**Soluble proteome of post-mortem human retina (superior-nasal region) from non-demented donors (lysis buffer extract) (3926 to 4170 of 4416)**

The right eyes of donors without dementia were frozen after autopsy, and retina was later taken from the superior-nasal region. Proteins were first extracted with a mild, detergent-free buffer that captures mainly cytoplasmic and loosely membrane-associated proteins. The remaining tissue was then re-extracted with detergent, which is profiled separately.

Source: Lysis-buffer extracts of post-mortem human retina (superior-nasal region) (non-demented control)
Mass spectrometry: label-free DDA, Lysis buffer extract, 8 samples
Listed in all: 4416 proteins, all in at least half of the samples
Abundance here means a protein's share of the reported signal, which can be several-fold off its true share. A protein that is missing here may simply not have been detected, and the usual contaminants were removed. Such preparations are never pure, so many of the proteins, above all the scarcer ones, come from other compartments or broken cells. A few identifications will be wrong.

| gene name | name | amount (ppm) | detected in | annotated in |
| --- | --- | --- | --- | --- |
| SAA2 | Serum amyloid A-2 protein | 1.3 | 7/8 | secreted |
| PBX1 | Pre-B-cell leukemia transcription factor 1 | 1.3 | 7/8 | nucleus |
| LSM12 | Protein LSM12 | 1.3 | 6/8 | cytoplasm |
| CEP41 | Centrosomal protein of 41 kDa | 1.3 | 7/8 | cytoplasm and cytoskeleton |
| CTSL | Procathepsin L | 1.3 | 7/8 | lysosome and apical cell membrane |
| CHSY3 | Chondroitin sulfate synthase 3 | 1.3 | 5/8 | Golgi |
| MAP9 | Microtubule-associated protein 9 | 1.3 | 7/8 | cytoplasm and cytoskeleton |
| QPCT | Glutaminyl-peptide cyclotransferase | 1.3 | 6/8 | secreted |
| ANO10 | Anoctamin-10 | 1.3 | 6/8 | cell membrane |
| IQSEC1 | IQ motif and SEC7 domain-containing protein 1 | 1.3 | 8/8 | cytoplasm and nucleus |
| LRRC57 | Leucine-rich repeat-containing protein 57 | 1.3 | 6/8 | membrane |
| SAR1A | Small COPII coat GTPase SAR1A | 1.3 | 6/8 | endoplasmic reticulum and Golgi |
| NACA4P | Putative nascent polypeptide-associated complex subunit alpha-like protein | 1.3 | 6/8 |  |
| ARL2BP | ADP-ribosylation factor-like protein 2-binding protein | 1.3 | 7/8 | cytoplasm and mitochondrion |
| COL9A1 | Collagen alpha-1(IX) chain | 1.3 | 6/8 | secreted and extracellular space |
| AGAP2 | Arf-GAP with GTPase, ANK repeat and PH domain-containing protein 2 | 1.3 | 7/8 | cytoplasm and nucleus |
| GAPVD1 | GTPase-activating protein and VPS9 domain-containing protein 1 | 1.3 | 5/8 | membrane and endosome |
| CIAO1 | Probable cytosolic iron-sulfur protein assembly protein CIAO1 | 1.3 | 8/8 | cytoplasm |
| SCAI | Protein SCAI | 1.3 | 7/8 | membrane and nucleus |
| ALG11 | GDP-Man:Man(3)GlcNAc(2)-PP-Dol alpha-1,2-mannosyltransferase | 1.3 | 5/8 | endoplasmic reticulum |
| TEX264 | Testis-expressed protein 264 | 1.3 | 7/8 | endoplasmic reticulum and cytoplasmic vesicle |
| JCAD | Junctional cadherin 5-associated protein | 1.3 | 5/8 | cell junction and adherens junction |
| KIAA0319L | Dyslexia-associated protein KIAA0319-like protein | 1.3 | 6/8 | cytoplasmic granule membrane and Golgi |
| SLC38A10 | Solute carrier family 38 member 10 | 1.3 | 7/8 | membrane |
| PCDH17 | Protocadherin-17 | 1.3 | 5/8 | cell membrane |
| CDA | Cytidine deaminase | 1.3 | 5/8 |  |
| ABCB1 | ATP-dependent translocase ABCB1 | 1.3 | 5/8 | cell membrane and apical cell membrane |
| HLA-B | HLA class I histocompatibility antigen, B alpha chain | 1.3 | 6/8 | cell membrane and endoplasmic reticulum |
| PYURF | Protein preY, mitochondrial | 1.3 | 6/8 | mitochondrion |
| FBL | rRNA 2'-O-methyltransferase fibrillarin | 1.3 | 7/8 | nucleus and nucleolus |
| EXOC4 | Exocyst complex component 4 | 1.3 | 6/8 | midbody and midbody ring |
| NLGN4X | Neuroligin-4, X-linked | 1.3 | 5/8 | cell membrane and postsynaptic density membrane |
| SNX6 | Sorting nexin-6 | 1.3 | 8/8 | early endosome and early endosome membrane |
| MAP2K6 | Dual specificity mitogen-activated protein kinase kinase 6 | 1.3 | 6/8 | nucleus and cytoplasm |
| STUM | Protein stum homolog | 1.3 | 6/8 | membrane |
| ECSIT | Evolutionarily conserved signaling intermediate in Toll pathway, mitochondrial | 1.3 | 5/8 | cytoplasm and nucleus |
| SMIM20 | Small integral membrane protein 20 | 1.2 | 7/8 | mitochondrion and secreted |
| AARSD1 | Alanyl-tRNA editing protein Aarsd1 | 1.2 | 6/8 | cytoplasm |
| ANLN | Anillin | 1.2 | 6/8 | nucleus and cytoplasm |
| NPDC1 | Neural proliferation differentiation and control protein 1 | 1.2 | 8/8 | membrane |
| MRPS34 | Small ribosomal subunit protein mS34 | 1.2 | 8/8 | mitochondrion |
| BOD1 | Biorientation of chromosomes in cell division protein 1 | 1.2 | 7/8 | cytoplasm and cytoskeleton |
| MRPS22 | Small ribosomal subunit protein mS22 | 1.2 | 8/8 | mitochondrion |
| IGHV5-51 | Immunoglobulin heavy variable 5-51 | 1.2 | 5/8 | secreted and cell membrane |
| THSD7A | Thrombospondin type-1 domain-containing protein 7A | 1.2 | 6/8 | cell membrane and cell projection |
| TMEM263 | Transmembrane protein 263 | 1.2 | 8/8 | membrane |
| SART1 | U4/U6.U5 tri-snRNP-associated protein 1 | 1.2 | 7/8 | nucleus |
| SEC11A | Signal peptidase complex catalytic subunit SEC11A | 1.2 | 8/8 | endoplasmic reticulum |
| QTRT2 | Queuine tRNA-ribosyltransferase accessory subunit 2 | 1.2 | 5/8 | cytoplasm and mitochondrion |
| TECPR2 | Tectonin beta-propeller repeat-containing protein 2 | 1.2 | 6/8 |  |
| FGFR3 | Fibroblast growth factor receptor 3 | 1.2 | 6/8 | cell membrane and cytoplasmic vesicle |
| RAP2C | Ras-related protein Rap-2c | 1.2 | 6/8 | cytoplasm and recycling endosome membrane |
| GGA3 | ADP-ribosylation factor-binding protein GGA3 | 1.2 | 7/8 | Golgi and endosome membrane |
| KPNA1 | Importin subunit alpha-5 | 1.2 | 7/8 | cytoplasm and nucleus |
| DNASE2 | Deoxyribonuclease-2-alpha | 1.2 | 7/8 | lysosome |
| CPNE8 | Copine-8 | 1.2 | 6/8 |  |
| SEC61B | Protein transport protein Sec61 subunit beta | 1.2 | 8/8 | endoplasmic reticulum |
| PRRC1 | Protein PRRC1 | 1.2 | 6/8 | Golgi and cytoplasm |
| PHOSPHO1 | Phosphoethanolamine/phosphocholine phosphatase | 1.2 | 7/8 | extracellular vesicle |
| MYO1A | Unconventional myosin-Ia | 1.2 | 6/8 |  |
| SF3B6 | Splicing factor 3B subunit 6 | 1.2 | 6/8 | nucleus |
| MACROH2A2 | Core histone macro-H2A.2 | 1.2 | 6/8 | nucleus and chromosome |
| TMEM9 | Proton-transporting V-type ATPase complex assembly regulator TMEM9 | 1.2 | 5/8 | lysosome and late endosome membrane |
| TMEM222 | Transmembrane protein 222 | 1.2 | 5/8 | membrane and cell projection |
| EIF2B1 | Translation initiation factor eIF2B subunit alpha | 1.2 | 6/8 | cytoplasm and cytosol |
| UBE2A | Ubiquitin-conjugating enzyme E2 A | 1.2 | 4/8 | late endosome and lysosome |
| CYP51A1 | Lanosterol 14-alpha demethylase | 1.2 | 6/8 | endoplasmic reticulum and microsome membrane |
| SEC63 | Translocation protein SEC63 homolog | 1.2 | 5/8 | endoplasmic reticulum |
| MTFR1L | Mitochondrial fission regulator 1-like | 1.2 | 8/8 | mitochondrion |
| BSCL2 | Seipin | 1.2 | 6/8 | endoplasmic reticulum and lipid droplet |
| AGO2 | Protein argonaute-2 | 1.2 | 8/8 | cytoplasm and p-body |
| IQSEC3 | IQ motif and SEC7 domain-containing protein 3 | 1.2 | 5/8 | cytoplasm and postsynaptic density |
| ERGIC3 | Endoplasmic reticulum-Golgi intermediate compartment protein 3 | 1.2 | 4/8 | endoplasmic reticulum and Golgi |
| FIP1L1 | Pre-mRNA 3'-end-processing factor FIP1 | 1.2 | 6/8 | nucleus |
| ARSD | Arylsulfatase D | 1.2 | 5/8 | lysosome |
| BMPR2 | Bone morphogenetic protein receptor type-2 | 1.2 | 6/8 | cell membrane |
| RAP1GAP2 | Rap1 GTPase-activating protein 2 | 1.2 | 8/8 | cytoplasm and perinuclear region |
| FAM234B | Protein FAM234B | 1.2 | 6/8 | membrane and Golgi |
| PNPLA6 | Patatin-like phospholipase domain-containing protein 6 | 1.2 | 7/8 | endoplasmic reticulum |
| RIOX2 | Ribosomal oxygenase 2 | 1.1 | 6/8 | nucleus and nucleolus |
| DPY19L1 | Protein C-mannosyl-transferase DPY19L1 | 1.1 | 5/8 | endoplasmic reticulum |
| SLC19A3 | Thiamine transporter 2 | 1.1 | 5/8 | membrane |
| ELFN2 | Protein phosphatase 1 regulatory subunit 29 | 1.1 | 7/8 | membrane |
| GOSR1 | Golgi SNAP receptor complex member 1 | 1.1 | 7/8 | Golgi |
| OSBPL1A | Oxysterol-binding protein-related protein 1 | 1.1 | 6/8 | late endosome |
| EIF3M | Eukaryotic translation initiation factor 3 subunit M | 1.1 | 8/8 | cytoplasm |
| INPP5J | Phosphatidylinositol 4,5-bisphosphate 5-phosphatase A | 1.1 | 7/8 | cytoplasm |
| TP53I11 | Tumor protein p53-inducible protein 11 | 1.1 | 7/8 | membrane |
| JPH4 | Junctophilin-4 | 1.1 | 6/8 | cell membrane and endoplasmic reticulum |
| IRF2BPL | Probable E3 ubiquitin-protein ligase IRF2BPL | 1.1 | 8/8 | nucleus |
| MRAS | Ras-related protein M-Ras | 1.1 | 7/8 | cell membrane |
| AKAP9 | A-kinase anchor protein 9 | 1.1 | 6/8 | Golgi and cytoplasm |
| NUP43 | Nucleoporin Nup43 | 1.1 | 6/8 | chromosome and centromere |
| GIT2 | ARF GTPase-activating protein GIT2 | 1.1 | 5/8 |  |
| STAT3 | Signal transducer and activator of transcription 3 | 1.1 | 7/8 | cytoplasm and nucleus |
| KIAA1549 | UPF0606 protein KIAA1549 | 1.1 | 4/8 | membrane and cell projection |
| CTBS | Di-N-acetylchitobiase | 1.1 | 4/8 | lysosome |
| IGHV3-43D | Immunoglobulin heavy variable 3-43D | 1.1 | 6/8 | secreted and cell membrane |
| TRAP1 | Heat shock protein 75 kDa, mitochondrial | 1.1 | 7/8 | mitochondrion |
| TXLNA | Alpha-taxilin | 1.1 | 5/8 |  |
| EMC3 | ER membrane protein complex subunit 3 | 1.1 | 5/8 | endoplasmic reticulum |
| OCLN | Occludin | 1.1 | 6/8 | cell membrane and cell junction |
| KDM3B | Lysine-specific demethylase 3B | 1.1 | 7/8 | nucleus |
| PHYHIP | Phytanoyl-CoA hydroxylase-interacting protein | 1.1 | 6/8 |  |
| STK24 | Serine/threonine-protein kinase 24 | 1.1 | 6/8 | cytoplasm and nucleus |
| GOLGA4 | Golgin subfamily A member 4 | 1.1 | 6/8 | cytoplasm and Golgi |
| BLOC1S1 | Biogenesis of lysosome-related organelles complex 1 subunit 1 | 1.1 | 6/8 | mitochondrion and cytoplasm |
| BCL2L2 | Bcl-2-like protein 2 | 1.1 | 5/8 | mitochondrion |
| PPP1R14A | Protein phosphatase 1 regulatory subunit 14A | 1.1 | 7/8 | cytoplasm |
| CERK | Ceramide kinase | 1.1 | 7/8 | cytoplasm and cell membrane |
| C1orf122 | Uncharacterized protein C1orf122 | 1.1 | 4/8 |  |
| BUD31 | Protein BUD31 homolog | 1.1 | 7/8 | nucleus |
| TWF1 | Twinfilin-1 | 1.1 | 6/8 | cytoplasm and cytoskeleton |
| THEMIS | Protein THEMIS | 1.1 | 7/8 | cytoplasm and nucleus |
| MAP4K4 | Mitogen-activated protein kinase kinase kinase kinase 4 | 1.1 | 7/8 | cytoplasm |
| EDIL3 | EGF-like repeat and discoidin I-like domain-containing protein 3 | 1.1 | 8/8 | secreted |
| BBOX1 | Gamma-butyrobetaine dioxygenase | 1.1 | 8/8 | cytoplasm |
| VPS37C | Vacuolar protein sorting-associated protein 37C | 1.1 | 6/8 | late endosome membrane |
| BAG4 | BAG family molecular chaperone regulator 4 | 1.1 | 4/8 | cytoplasm |
| MOB1B | MOB kinase activator 1B | 1.1 | 7/8 | cytoplasm and nucleus |
| BBS9 | Protein PTHB1 | 1.1 | 8/8 | cytoplasm and cytoskeleton |
| RCAN2 | Calcipressin-2 | 1 | 4/8 |  |
| CRYBG3 | Very large A-kinase anchor protein | 1 | 7/8 |  |
| ELAPOR2 | Endosome/lysosome-associated apoptosis and autophagy regulator family member 2 | 1 | 5/8 | cell membrane |
| GPC1 | Glypican-1 | 1 | 6/8 | cell membrane and endosome |
| MT-ND5 | NADH-ubiquinone oxidoreductase chain 5 | 1 | 4/8 | mitochondrion |
| CDH10 | Cadherin-10 | 1 | 6/8 | cell membrane |
| YTHDF2 | YTH domain-containing family protein 2 | 1 | 6/8 | cytoplasm and cytosol |
| TPRKB | EKC/KEOPS complex subunit TPRKB | 1 | 7/8 | cytoplasm and cytosol |
| TMEM167A | Protein kish-A | 1 | 6/8 | Golgi |
| PUS1 | Pseudouridylate synthase 1 homolog | 1 | 6/8 | mitochondrion and nucleus |
| IGKV3-20 | Immunoglobulin kappa variable 3-20 | 1 | 4/8 | secreted and cell membrane |
| GLA | Alpha-galactosidase A | 1 | 7/8 | lysosome |
| TAPT1 | Transmembrane anterior posterior transformation protein 1 homolog | 1 | 7/8 | cytoplasm and cytoskeleton |
| WBP1L | WW domain binding protein 1-like | 1 | 7/8 | membrane |
| ZNF768 | Zinc finger protein 768 | 1 | 5/8 | nucleus and chromosome |
| ARFGEF1 | Brefeldin A-inhibited guanine nucleotide-exchange protein 1 | 1 | 6/8 | cytoplasm and perinuclear region |
| PNPT1 | Polyribonucleotide nucleotidyltransferase 1, mitochondrial | 1 | 7/8 | cytoplasm and mitochondrion |
| GRIA2 | Glutamate receptor 2 | 1 | 4/8 | cell membrane and postsynaptic cell membrane |
| ACTL6B | Actin-like protein 6B | 1 | 6/8 | nucleus |
| ZDHHC5 | Palmitoyltransferase ZDHHC5 | 1 | 6/8 | cell membrane and synapse |
| PGPEP1 | Pyroglutamyl-peptidase 1 | 1 | 8/8 | cytoplasm |
| EGLN1 | Egl nine homolog 1 | 0.99 | 5/8 | cytoplasm and nucleus |
| VWF | von Willebrand factor | 0.99 | 5/8 | secreted and extracellular space |
| VPS13C | Intermembrane lipid transfer protein VPS13C | 0.99 | 7/8 | mitochondrion and lipid droplet |
| LEMD3 | Inner nuclear membrane protein Man1 | 0.99 | 6/8 | nucleus |
| SYPL1 | Synaptophysin-like protein 1 | 0.98 | 4/8 | cytoplasmic vesicle membrane and melanosome |
| KIF3A | Kinesin-like protein KIF3A | 0.98 | 7/8 | cytoplasm and cytoskeleton |
| CYFIP2 | Cytoplasmic FMR1-interacting protein 2 | 0.98 | 7/8 | cytoplasm and nucleus |
| TAF10 | Transcription initiation factor TFIID subunit 10 | 0.98 | 4/8 | nucleus |
| GTPBP1 | GTP-binding protein 1 | 0.98 | 5/8 | cytoplasm |
| EIF3E | Eukaryotic translation initiation factor 3 subunit E | 0.98 | 6/8 | cytoplasm and nucleus |
| TMED5 | Transmembrane emp24 domain-containing protein 5 | 0.98 | 6/8 | endoplasmic reticulum and Golgi |
| MTMR3 | Phosphatidylinositol-3,5-bisphosphate 3-phosphatase MTMR3 | 0.98 | 6/8 | cytoplasm and cytosol |
| UFSP2 | Ufm1-specific protease 2 | 0.98 | 5/8 | endoplasmic reticulum and cytoplasm |
| KIF21B | Kinesin-like protein KIF21B | 0.97 | 5/8 | cytoplasm and cytoskeleton |
| BCR | Breakpoint cluster region protein | 0.97 | 7/8 | postsynaptic density and cell projection |
| FMNL2 | Formin-like protein 2 | 0.97 | 6/8 | cytoplasm |
| CDH20 | Cadherin-20 | 0.97 | 6/8 | cell membrane |
| ENTPD1 | Ectonucleoside triphosphate diphosphohydrolase 1 | 0.97 | 6/8 | membrane and caveola |
| DYNLRB2 | Dynein light chain roadblock-type 2 | 0.97 | 4/8 | cytoplasm and cytoskeleton |
| TOX4 | TOX high mobility group box family member 4 | 0.97 | 6/8 | nucleus and chromosome |
| BCAR1 | Breast cancer anti-estrogen resistance protein 1 | 0.97 | 5/8 | cell junction and focal adhesion |
| CASP6 | Caspase-6 | 0.97 | 6/8 | cytoplasm and nucleus |
| TIA1 | Cytotoxic granule associated RNA binding protein TIA1 | 0.96 | 5/8 | nucleus and cytoplasm |
| CELSR2 | Cadherin EGF LAG seven-pass G-type receptor 2 | 0.96 | 5/8 | cell membrane |
| MEIS2 | Homeobox protein Meis2 | 0.96 | 5/8 | nucleus and cytoplasm |
| YIPF3 | Protein YIPF3 | 0.96 | 5/8 | cell membrane and cytoplasm |
| GFRA2 | GDNF family receptor alpha-2 | 0.96 | 7/8 | cell membrane |
| SRP68 | Signal recognition particle subunit SRP68 | 0.96 | 6/8 | cytoplasm and nucleus |
| HLCS | Biotin--protein ligase | 0.95 | 6/8 | cytoplasm and mitochondrion |
| GALC | Galactocerebrosidase | 0.95 | 6/8 | lysosome |
| DCC | Netrin receptor DCC | 0.94 | 5/8 | membrane |
| ATP6V1B1 | V-type proton ATPase subunit B, kidney isoform | 0.94 | 4/8 | apical cell membrane and basolateral cell membrane |
| GOLIM4 | Golgi integral membrane protein 4 | 0.94 | 6/8 | Golgi and endosome membrane |
| RANGRF | Ran guanine nucleotide release factor | 0.94 | 4/8 | nucleus and cytoplasm |
| SLC25A31 | ADP/ATP translocase 4 | 0.94 | 7/8 | mitochondrion and membrane |
| TNFRSF21 | Tumor necrosis factor receptor superfamily member 21 | 0.94 | 6/8 | cell membrane |
| IFI30 | Gamma-interferon-inducible lysosomal thiol reductase | 0.93 | 6/8 | secreted and lysosome |
| NUFIP2 | FMR1-interacting protein NUFIP2 | 0.93 | 5/8 | nucleus and cytoplasm |
| FNDC3A | Fibronectin type-III domain-containing protein 3A | 0.93 | 6/8 | Golgi |
| TMEM221 | Transmembrane protein 221 | 0.93 | 6/8 | membrane |
| ELAC2 | Zinc phosphodiesterase ELAC protein 2 | 0.92 | 6/8 | mitochondrion and nucleus |
| ERLIN1 | Erlin-1 | 0.92 | 5/8 | endoplasmic reticulum |
| SERPIND1 | Heparin cofactor 2 | 0.91 | 5/8 |  |
| ZYG11B | Protein zyg-11 homolog B | 0.91 | 6/8 | cytoplasm |
| IGF1R | Insulin-like growth factor 1 receptor | 0.91 | 8/8 | cell membrane |
| IGKV3D-20 | Immunoglobulin kappa variable 3D-20 | 0.91 | 5/8 | secreted and cell membrane |
| NOP56 | Nucleolar protein 56 | 0.9 | 4/8 | nucleus and nucleolus |
| IRF2BP2 | Interferon regulatory factor 2-binding protein 2 | 0.89 | 5/8 | cytoplasm and nucleus |
| BZW1 | eIF5-mimic protein 2 | 0.89 | 5/8 |  |
| MDP1 | Magnesium-dependent phosphatase 1 | 0.89 | 4/8 |  |
| PIP5KL1 | Phosphatidylinositol 4-phosphate 5-kinase-like protein 1 | 0.89 | 5/8 | cytoplasm and membrane |
| ELP2 | Elongator complex protein 2 | 0.89 | 5/8 | cytoplasm and nucleus |
| SLC27A4 | Long-chain fatty acid transport protein 4 | 0.89 | 6/8 | endoplasmic reticulum |
| TIAM2 | Rho guanine nucleotide exchange factor TIAM2 | 0.89 | 4/8 | cytoplasm and cell projection |
| PRKCE | Protein kinase C epsilon type | 0.89 | 6/8 | cytoplasm and cytoskeleton |
| DMXL2 | DmX-like protein 2 | 0.88 | 5/8 | cytoplasmic vesicle and secretory vesicle |
| BAALC | Brain and acute leukemia cytoplasmic protein | 0.88 | 5/8 | cytoplasm and synapse |
| DAP3 | Small ribosomal subunit protein mS29 | 0.87 | 4/8 | mitochondrion |
| GABRA3 | Gamma-aminobutyric acid receptor subunit alpha-3 | 0.87 | 5/8 | postsynaptic cell membrane and cell membrane |
| ELAVL4 | ELAV-like protein 4 | 0.86 | 6/8 | cytoplasm and perikaryon |
| ARFIP2 | Arfaptin-2 | 0.86 | 6/8 | Golgi |
| ELAVL3 | ELAV-like protein 3 | 0.86 | 4/8 |  |
| HS2ST1 | Heparan sulfate 2-O-sulfotransferase 1 | 0.86 | 6/8 | Golgi |
| SEC61A2 | Protein transport protein Sec61 subunit alpha isoform 2 | 0.86 | 6/8 | endoplasmic reticulum |
| SLC16A8 | Monocarboxylate transporter 3 | 0.85 | 6/8 | basolateral cell membrane |
| PTS | 6-pyruvoyl tetrahydrobiopterin synthase | 0.85 | 6/8 |  |
| NXN | Nucleoredoxin | 0.85 | 6/8 | cytoplasm and cytosol |
| MICOS13 | MICOS complex subunit MIC13 | 0.85 | 5/8 | mitochondrion |
| SIRT5 | NAD-dependent protein deacylase sirtuin-5, mitochondrial | 0.84 | 6/8 | mitochondrion and cytoplasm |
| CSTF3 | Cleavage stimulation factor subunit 3 | 0.84 | 7/8 | nucleus |
| USP54 | Ubiquitin carboxyl-terminal hydrolase 54 | 0.84 | 5/8 |  |
| PSMD5 | 26S proteasome non-ATPase regulatory subunit 5 | 0.83 | 8/8 |  |
| AKAIN1 | A-kinase anchor protein inhibitor 1 | 0.83 | 4/8 |  |
| ABCB8 | Mitochondrial potassium channel ATP-binding subunit | 0.83 | 5/8 | mitochondrion |
| ARFGEF2 | Brefeldin A-inhibited guanine nucleotide-exchange protein 2 | 0.82 | 5/8 | cytoplasm and membrane |
| CCDC86 | Coiled-coil domain-containing protein 86 | 0.82 | 5/8 | nucleus and chromosome |
| CDC42EP1 | Cdc42 effector protein 1 | 0.82 | 6/8 | endomembrane system and cytoplasm |
| TUSC3 | Dolichyl-diphosphooligosaccharide--protein glycosyltransferase subunit TUSC3 | 0.82 | 5/8 | endoplasmic reticulum |
| ELANE | Neutrophil elastase | 0.82 | 5/8 | cytoplasmic vesicle and phagosome |
| DES | Desmin | 0.82 | 5/8 | cytoplasm and myofibril |
| ABCB10 | ATP-binding cassette sub-family B member 10, mitochondrial | 0.81 | 4/8 | mitochondrion |
| PAQR4 | Progestin and adipoQ receptor family member 4 | 0.81 | 4/8 | Golgi |
| PROS1 | Vitamin K-dependent protein S | 0.81 | 6/8 | secreted |
| PIPOX | Peroxisomal sarcosine oxidase | 0.8 | 5/8 | peroxisome |
| COX19 | Cytochrome c oxidase assembly protein COX19 | 0.8 | 5/8 | cytoplasm and cytosol |
| TMPPE | Transmembrane protein with metallophosphoesterase domain | 0.8 | 4/8 | membrane |
| KPNA3 | Importin subunit alpha-4 | 0.8 | 7/8 | cytoplasm and nucleus |
| PCDH10 | Protocadherin-10 | 0.8 | 4/8 | cell membrane |
| CD14 | Monocyte differentiation antigen CD14 | 0.79 | 5/8 | cell membrane and secreted |
| IWS1 | Protein IWS1 homolog | 0.79 | 8/8 | nucleus |
| ILK | Scaffold protein ILK | 0.78 | 6/8 | cell junction and focal adhesion |
| CNN2 | Calponin-2 | 0.78 | 5/8 |  |
| IRS2 | Insulin receptor substrate 2 | 0.78 | 5/8 | cytoplasm and cytosol |
| LRIT2 | Leucine-rich repeat, immunoglobulin-like domain and transmembrane domain-containing protein 2 | 0.78 | 5/8 | membrane |
| COL6A2 | Collagen alpha-2(VI) chain | 0.77 | 6/8 | secreted and extracellular space |
| LRRC8A | Volume-regulated anion channel subunit LRRC8A | 0.77 | 6/8 | cell membrane and lysosome |
| SLC23A2 | Solute carrier family 23 member 2 | 0.77 | 5/8 | cell membrane |
| ITCH | E3 ubiquitin-protein ligase Itchy homolog | 0.77 | 6/8 | cell membrane and cytoplasm |
| ASPSCR1 | Tether containing UBX domain for GLUT4 | 0.77 | 5/8 | endomembrane system and endoplasmic reticulum |
| CDS1 | Phosphatidate cytidylyltransferase 1 | 0.76 | 5/8 | endoplasmic reticulum |
| TTC7B | Tetratricopeptide repeat protein 7B | 0.76 | 6/8 | cytoplasm and cytosol |
| NDUFAF8 | NADH dehydrogenase [ubiquinone] 1 alpha subcomplex assembly factor 8 | 0.76 | 4/8 | mitochondrion |
| VKORC1L1 | Vitamin K epoxide reductase complex subunit 1-like protein 1 | 0.76 | 5/8 | endoplasmic reticulum |